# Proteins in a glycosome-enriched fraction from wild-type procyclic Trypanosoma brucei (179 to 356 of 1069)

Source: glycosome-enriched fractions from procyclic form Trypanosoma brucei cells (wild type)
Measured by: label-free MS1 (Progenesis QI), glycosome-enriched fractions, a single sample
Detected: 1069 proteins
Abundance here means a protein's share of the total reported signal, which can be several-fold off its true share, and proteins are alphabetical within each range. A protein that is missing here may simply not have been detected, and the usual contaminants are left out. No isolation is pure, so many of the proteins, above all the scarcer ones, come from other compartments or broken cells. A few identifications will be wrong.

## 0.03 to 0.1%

| id | name |
| --- | --- |
| Tb927.1.710:mRNA-p1 | phosphoglycerate kinase |
| Tb927.10.1060:mRNA-p1 | T-complex protein 1, delta subunit, putative |
| Tb927.10.6910:mRNA-p1 | Sterol methyltransferase, putative |
| Tb927.7.5680:mRNA-p1 | deoxyribose-phosphate aldolase, putative |
| Tb927.8.4050:mRNA-p1 | FLA1-binding protein |
| Tb927.8.6660:mRNA-p1 | paraflagellar rod component, putative |

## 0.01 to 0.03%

| gene or accession | protein |
| --- | --- |
| ELO1 | Fatty acid elongase 1 |
| Tb05.5K5.180 | procyclic-enriched flagellar receptor adenylate cyclase 3 |
| Tb11.v5.0713.1-p1 | retrotransposon hot spot (RHS) protein, putative |
| TB927.1.2230 | small myristoylated protein 1-1 |
| TB927.1.2260 | small myristoylated protein 1-2 |
| TB927.1.3110 | soluble N-ethylmaleimide sensitive factor (NSF) attachment protein, putative |
| Tb927.1.3180 | 40S ribosomal proteins S11, putative |
| TB927.1.5000 | Uncharacterized protein |
| Tb927.10.1030:mRNA-p1 | serine peptidase, Clan SC, Family S10 |
| Tb927.10.1080:mRNA-p1 | 40S ribosomal protein S23, putative |
| Tb927.10.12240:mRNA-p1 | 3-ketoacyl-CoA reductase, putative |
| Tb927.10.13130:mRNA-p1 | UTP-glucose-1-phosphate uridylyltransferase |
| Tb927.10.13360:mRNA-p1 | Elongation factor Tu, mitochondrial |
| Tb927.10.14000:mRNA-p1 | aconitase |
| Tb927.10.14550:mRNA-p1 | ATP-dependent RNA helicase HEL67 |
| Tb927.10.14580:mRNA-p1 | 60S ribosomal protein L17, putative |
| Tb927.10.1470:mRNA-p1 | hypoxanthine-guanine phosphoribosyltransferase |
| Tb927.10.1510:mRNA-p1 | CCR4-NOT transcription complex subunit 1 |
| Tb927.10.1590:mRNA-p1 | ribosomal protein L36, putative |
| Tb927.10.180:mRNA-p1 | ATP synthase F1 subunit gamma protein, putative |
| Tb927.10.2350:mRNA-p1 | pyruvate dehydrogenase complex E3 binding protein, putative |
| Tb927.10.2570:mRNA-p1 | lysosomal alpha-mannosidase precursor, putative |
| Tb927.10.280:mRNA-p1 | cytochrome oxidase subunit VI |
| Tb927.10.3840:mRNA-p1 | 60S ribosomal protein L18a, putative |
| Tb927.10.4040:mRNA-p1 | 3-keto-dihydrosphingosine reductase |
| Tb927.10.4120.1:mRNA-p1 | 60S ribosomal protein L30 |
| Tb927.10.4880:mRNA-p1 | hypothetical protein, conserved |
| Tb927.10.5360:mRNA-p1 | 40S ribosomal protein S10, putative |
| Tb927.10.5760:mRNA-p1 | adenylate kinase, putative |
| Tb927.10.5770:mRNA-p1 | Valosin-containing protein |
| Tb927.10.5840:mRNA-p1 | translation elongation factor 1-beta, putative |
| Tb927.10.6640:mRNA-p1 | transmembrane emp24 domain-containing protein |
| Tb927.10.6730:mRNA-p1 | Plasma-membrane choline transporter, putative |
| Tb927.10.6840:mRNA-p1 | hypothetical protein, conserved |
| Tb927.10.7330:mRNA-p1 | 40S ribosomal protein S24E, putative |
| Tb927.10.7700:mRNA-p1 | ATP-binding cassette protein subfamily G |
| Tb927.10.8190:mRNA-p1 | T-complex protein 1, theta subunit, putative |
| Tb927.10.8430:mRNA-p1 | 40S ribosomal protein S12, putative |
| Tb927.10.9570:mRNA-p1 | paraflagellar rod component, putative |
| Tb927.10.9880:mRNA-p1 | 60S ribosomal protein L18, putative |
| Tb927.11.10260:mRNA-p1 | hypothetical protein, conserved |
| Tb927.11.1070:mRNA-p1 | glycosomal transporter (GAT3), putative |
| Tb927.11.10760:mRNA-p1 | kinesin-D |
| Tb927.11.11460:mRNA-p1 | Mitochondrial import receptor subunit ATOM69 |
| Tb927.11.11820:mRNA-p1 | 40S ribosomal protein S17, putative |
| Tb927.11.12220:mRNA-p1 | catalytic subunit of the vacuolar transporter chaperone 4 |
| Tb927.11.14730:mRNA-p1 | Metalloprotease M41 FtsH, putative |
| Tb927.11.15020:mRNA-p1 | iron superoxide dismutase |
| Tb927.11.15880:mRNA-p1 | 60S ribosomal protein L27, putative |
| Tb927.11.16080:mRNA-p1 | Soluble NSF attachment protein, SNAP, putative |
| Tb927.11.16510:mRNA-p1 | hypothetical protein, conserved |
| Tb927.11.16760:mRNA-p1 | T-complex protein 1, alpha subunit, putative |
| Tb927.11.1840:mRNA-p1 | hypothetical protein, conserved |
| Tb927.11.1980:mRNA-p1 | zinc finger protein family member, putative |
| Tb927.11.2380:mRNA-p1 | phosphoglycerate kinase, putative |
| Tb927.11.2620:mRNA-p1 | hypothetical protein, conserved |
| Tb927.11.2650:mRNA-p1 | heat shock protein 84, putative |
| Tb927.11.3130:mRNA-p1 | glycosomal transporter (GAT2) |
| Tb927.11.3490:mRNA-p1 | hypothetical protein, conserved |
| Tb927.11.4450:mRNA-p1 | ALBA-Domain Protein |
| Tb927.11.500:mRNA-p1 | RNA-binding protein, UBP1 |
| Tb927.11.5290:mRNA-p1 | mitochondrial carrier protein |
| Tb927.11.5440:mRNA-p1 | malic enzyme |
| Tb927.11.6180:mRNA-p1 | 60S ribosomal protein L28, putative |
| Tb927.11.6210:mRNA-p1 | Lanosterol 14-alpha demethylase |
| Tb927.11.6250:mRNA-p1 | hypothetical protein, conserved |
| Tb927.11.6590:mRNA-p1 | metallo-peptidase, Clan MF, Family M17 |
| Tb927.11.7675:mRNA-p1 | ribosomal protein S10p/S20 |
| Tb927.11.7780:mRNA-p1 | Mitochondrial import receptor subunit ATOM46 |
| Tb927.11.8200:mRNA-p1 | ribosomal protein S26, putative |
| Tb927.11.8260:mRNA-p1 | carbonic anhydrase-like protein |
| Tb927.11.880:mRNA-p1 | cyclophilin a |
| Tb927.11.9590:mRNA-p1 | S-adenosylhomocysteine hydrolase, putative |
| Tb927.11.9720:mRNA-p1 | 40S ribosomal protein S27, putative |
| Tb927.11.9730:mRNA-p1 | 60S ribosomal protein L34, putative |
| Tb927.2.2160:mRNA-p1 | paraflagellar rod component, putative |
| Tb927.2.3030:mRNA-p1 | ATP-dependent Clp protease subunit, heat shock protein 78 (HSP78), putative |
| Tb927.2.4130:mRNA-p1 | enoyl-CoA hydratase/Enoyl-CoA isomerase/3-hydroxyacyl-CoA dehydrogenase, putative |
| Tb927.2.4590:mRNA-p1 | branched-chain amino acid aminotransferase, putative |
| Tb927.2.4710:mRNA-p1 | RNA-binding protein, putative |
| Tb927.2.5160:mRNA-p1 | chaperone protein DnaJ, putative |
| Tb927.2.5800:mRNA-p1 | sedoheptulose-1,7-bisphosphatase |
| Tb927.2.5910:mRNA-p1 | 40S ribosomal protein S13, putative |
| Tb927.3.1010:mRNA-p1 | hypothetical protein, conserved |
| Tb927.3.1410:mRNA-p1 | cytochrome oxidase subunit VII |
| Tb927.3.1690:mRNA-p1 | hypothetical protein, conserved |
| Tb927.3.2340:mRNA-p1 | Peroxisome biogenesis protein 2 |
| Tb927.3.3750:mRNA-p1 | paraflagellar rod component, putative |
| Tb927.3.3770:mRNA-p1 | paraflagellar rod component, putative |
| Tb927.3.3900:mRNA-p1 | carnitine O-palmitoyltransferase II, putative |
| Tb927.3.4360:mRNA-p1 | 40S ribosomal protein S15A, putative |
| Tb927.3.4420:mRNA-p1 | hypothetical protein, conserved |
| Tb927.3.4760:mRNA-p1 | dynamin-1-like protein |
| Tb927.4.1860:mRNA-p1 | ribosomal protein S19, putative |
| Tb927.4.2040:mRNA-p1 | ALBA-Domain Protein |
| Tb927.4.2180:mRNA-p1 | 60S ribosomal protein L35a, putative |
| Tb927.4.2530:mRNA-p1 | hypothetical protein, conserved |
| Tb927.4.3160:mRNA-p1 | dihydroxyacetone phosphate acyltransferase, putative |
| Tb927.4.590:mRNA-p1 | PQQ-like domain/Protein of unknown function (DUF1620), putative |
| Tb927.5.1300:mRNA-p1 | V-type proton ATPase subunit a, putative |
| Tb927.5.1780:mRNA-p1 | hypothetical protein, conserved |
| Tb927.5.2320:mRNA-p1 | Mak10 subunit, NatC N(alpha)-terminal acetyltransferase, putative |
| Tb927.5.2650:mRNA-p1 | L-galactonolactone oxidase |
| Tb927.5.330:mRNA-p1 | receptor-type adenylate cyclase GRESAG 4, putative |
| Tb927.5.440:mRNA-p1 | trans-sialidase, putative |
| Tb927.5.900:mRNA-p1 | oligosaccharyl transferase subunit, putative |
| Tb927.6.2740:mRNA-p1 | pyridoxal kinase |
| Tb927.6.3650:mRNA-p1 | ADP-ribosylation factor, putative |
| Tb927.6.3840:mRNA-p1 | reticulon domain protein |
| Tb927.6.4000:mRNA-p1 | small glutamine-rich tetratricopeptide repeat protein, putative |
| Tb927.6.4140:mRNA-p1 | paraflagellar rod component, putative |
| Tb927.6.4320:mRNA-p1 | Protein of unknown function (DUF2817), putative |
| Tb927.6.4440:mRNA-p1 | RNA-binding protein 42 (RNA-binding motif protein 42) |
| Tb927.6.4890:mRNA-p1 | S-adenosylmethionine synthetase, putative |
| Tb927.6.4980:mRNA-p1 | 40S ribosomal protein S14 |
| Tb927.6.4990:mRNA-p1 | ATP synthase, epsilon chain, putative |
| Tb927.6.5040:mRNA-p1 | ribosomal protein L15, putative |
| Tb927.6.5070:mRNA-p1 | hypothetical protein, conserved |
| Tb927.6.5090:mRNA-p1 | hypothetical protein, conserved |
| Tb927.6.720:mRNA-p1 | 40S ribosomal protein L14, putative |
| Tb927.7.1040:mRNA-p1 | 40S ribosomal protein S16, putative |
| Tb927.7.2340:mRNA-p1 | 40S ribosomal protein S15, putative |
| Tb927.7.2640:mRNA-p1 | cytoskeleton associated protein, putative |
| Tb927.7.2700:mRNA-p1 | NADH-cytochrome b5 reductase, putative |
| Tb927.7.2820:mRNA-p1 | histone H2A, putative |
| Tb927.7.3020:mRNA-p1 | Nitroreductase family, putative |
| Tb927.7.3980:mRNA-p1 | tc40 antigen-like |
| Tb927.7.4070:mRNA-p1 | cysteine peptidase, Clan CA, family C2, putative |
| Tb927.7.4390:mRNA-p1 | threonine synthase, putative |
| Tb927.7.4770:mRNA-p1 | cyclophilin-type peptidyl-prolyl cis-trans isomerase, putative |
| Tb927.7.4900:mRNA-p1 | 5'-3' exoribonuclease A |
| Tb927.7.5000:mRNA-p1 | 60S ribosomal protein L19, putative |
| Tb927.7.5970:mRNA-p1 | protein associated with differentiation 5, putative |
| Tb927.8.1110:mRNA-p1 | 40S ribosomal protein S9, putative |
| Tb927.8.1550:mRNA-p1 | paraflagellar rod component, putative |
| Tb927.8.1570:mRNA-p1 | Uncharacterised protein family (UPF0172), putative |
| Tb927.8.1790:mRNA-p1 | hypothetical protein, conserved |
| Tb927.8.1890:mRNA-p1 | cytochrome c1, heme protein, mitochondrial, putative |
| Tb927.8.1910:mRNA-p1 | metallo-peptidase, Clan MH, Family M18 |
| Tb927.8.1990:mRNA-p1 | peroxidoxin |
| Tb927.8.2030:mRNA-p1 | hypothetical protein, conserved |
| Tb927.8.2160:mRNA-p1 | p-glycoprotein |
| Tb927.8.2200:mRNA-p1 | terbinafine resistance locus protein (yip1), putative |
| Tb927.8.2540:mRNA-p1 | 3-ketoacyl-CoA thiolase, putative |
| Tb927.8.3150:mRNA-p1 | T-complex protein 1, gamma subunit, putative |
| Tb927.8.3750:mRNA-p1 | nucleolar protein 56, putative |
| Tb927.8.4330:mRNA-p1 | small GTP-binding protein Rab11 |
| Tb927.8.6110:mRNA-p1 | 3-hydroxy-3-methylglutaryl-CoA synthase, putative |
| Tb927.8.6180:mRNA-p1 | 60S ribosomal protein L26, putative |
| Tb927.8.650:mRNA-p1 | cation-transporting ATPase, putative |
| Tb927.8.8330:mRNA-p1 | cysteine peptidase, putative |
| Tb927.9.11270:mRNA-p1 | t- complex protein 1 (eta subunit), putative |
| Tb927.9.11380:mRNA-p1 | 60S ribosomal protein L23, putative |
| Tb927.9.11470:mRNA-p1 | 60S ribosomal protein L29 |
| Tb927.9.11540:mRNA-p1 | hypothetical protein, conserved |
| Tb927.9.11600:mRNA-p1 | glycosomal membrane protein |
| Tb927.9.13990:mRNA-p1 | RNA-binding protein, putative |
| Tb927.9.14000:mRNA-p1 | 60S ribosomal protein L12, putative |
| Tb927.9.15420:mRNA-p1 | 60S ribosomal protein L32 |
| Tb927.9.2520:mRNA-p1 | microtubule-associated protein |
| Tb927.9.3990:mRNA-p1 | ribosomal protein S7, putative |
| Tb927.9.5320:mRNA-p1 | nucleolar RNA binding protein, putative |
| Tb927.9.5960:mRNA-p1 | succinate dehydrogenase, putative |
| Tb927.9.6090:mRNA-p1 | PTP1-interacting protein, 39 kDa |
| Tb927.9.6250:mRNA-p1 | arginine kinase |
| Tb927.9.6310:mRNA-p1 | ABC transporter, putative |
| Tb927.9.6450:mRNA-p1 | peroxisomal membrane protein (Pex16), putative |
| Tb927.9.7590:mRNA-p1 | 60S ribosomal protein L11, putative |
| Tb927.9.8160:mRNA-p1 | chaperone protein DnaJ, putative |
| Tb927.9.8740:mRNA-p1 | Double RNA binding domain protein 3 |
| Tb927.9.9290:mRNA-p1 | polyadenylate-binding protein 1 |
| Tb927.9.9860:mRNA-p1 | Hsp70 protein, putative |